## Gasterosteus aculeatus G3NZ99 (Si:ch1073-416d2.3)

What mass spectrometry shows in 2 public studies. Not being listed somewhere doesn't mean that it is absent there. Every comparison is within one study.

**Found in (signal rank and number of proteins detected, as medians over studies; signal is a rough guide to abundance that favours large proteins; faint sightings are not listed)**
• body cavity fluid (Gasterosteus aculeatus with Schistocephalus solidus) — no. 59 of 180 (1 study)
• body cavity fluid — no. 88 of 150 (1 study)
• gill — no. 670 of 1200 (1 study)